# Mus musculus Sft2d3, Vesicle transport protein SFT2C [Q9CSV6]

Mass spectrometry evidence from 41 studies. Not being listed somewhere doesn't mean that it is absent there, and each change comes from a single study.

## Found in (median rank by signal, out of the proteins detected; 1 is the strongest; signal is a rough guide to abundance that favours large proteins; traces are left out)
* intestinal epithelial cells  #2700 of 7300 (1 study)
* intestinal crypts  #2100 of 4100 (1 study)
* Paneth cells (Mus musculus with Salmonella enterica)  #2400 of 4600 (1 study)
* Paneth cells  #2400 of 4600 (1 study)
* pancreatic islets  #3400 of 8500 (2 studies, 2400 to 4400)
* small intestine epithelium  #2800 of 4900 (1 study)
* embryonic stem cells  #3300 of 5900 (2 studies, 2500 to 4000)
* retina  #3600 of 6900 (2 studies)
* embryonic fibroblasts  #4100 of 7600 (4 studies, 3000 to 6100)
* round spermatids  #3700 of 6100 (2 studies, 3500 to 3900)
* liver  #4000 of 6800 (5 studies, 3500 to 5000)
* J774A.1 cells  #3800 of 5900 (1 study)
* RAW264.7 cells  #3900 of 6200 (1 study)
* hematopoietic progenitor cells  #4000 of 6600 (1 study)
* spinal cord stem cell cultures  #4500 of 7700 (1 study)
* testis  #4700 of 8400 (1 study)
* bone marrow-derived macrophages  #4000 of 5800 (2 studies, 3400 to 4500)
* kidney  #4600 of 7800 (2 studies, 4400 to 4800)
* immortalized bone marrow-derived macrophages  #4200 of 6300 (1 study)
* peritoneal macrophages  #4400 of 6800 (1 study)
* glomerulus  #4700 of 7400 (2 studies, 3900 to 5400)
* CD4+ T cells  #4800 of 7100 (1 study)
* ovary  #5400 of 7900 (1 study)
* kidney glomerulus  #6100 of 8800 (1 study)

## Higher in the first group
* activated vs naive, in primary B cells from mouse lymph nodes: quantified only in Activated control (n=3)
* LPS and IL-4 (24 h) vs naive, in CD19+ B cells sorted from lymph nodes of adult C57BL/6 mice: 2.7x (n=3)
* Compound 27 Elovl1 inhibitor (7 days) vs vehicle, in membrane fraction of bone marrow cells from INR leukemic mice co-cultured with bone marrow endothelial cells: 2.1x (n=3)
* wild-type C. rodentium-attached cells (6 dpi) vs uninfected, in EpCAM+ colonic epithelial cells sorted from distal colon of C57BL/6 mice: 1.6x (n=3)
* CRM12 C. rodentium-attached cells (6 dpi) vs uninfected, in EpCAM+ colonic epithelial cells sorted from distal colon of C57BL/6 mice: 1.6x (n=3)
* CMTR1 conditional knockout (Emx1-Cre) vs wild type, in hippocampus of 10-week-old male mice: 1.6x (n=4)
* early diplotene vs late pachytene spermatocytes, in sorted male germ cells from mouse testis: 1.8x (n=3)
* cold (5 °C) vs thermoneutral (30 °C), 3 weeks, in subcutaneous white adipose tissue of male C57BL/6J mice: quantified only in sWAT cold (n=5)

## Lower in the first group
* MYCi361 vs untreated, both activated, in primary B cells from mouse lymph nodes: 2.4x (n=3)
* NMDA-induced chemical LTD vs untreated, in primary cortical neurons cultured from E16.5 C57BL/6 mouse embryos: 1.4x (n=4)
* day 3 vs day 0 of reprogramming, CYLD-deficient, in mouse embryonic fibroblasts and early iPSC colonies during reprogramming with Yamanaka factors: 2.2x (n=3)
* 4 weeks vs 1 week of age, in liver of C57BL/6J mice: 1.8x (n=10)

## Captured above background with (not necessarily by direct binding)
* LysoTag (L+) lysosome IP vs control (L-) IP, in lysosome immunoprecipitates from liver of adult mice: 79x (n=3)

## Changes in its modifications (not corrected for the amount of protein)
* Y11 phosphotyrosine (Q9CSV6): Fgfr2 lacking exon 18 vs full-length Fgfr2, in mouse NMuMG mammary epithelial cells stably expressing the indicated construct: 3.8x lower (n=3)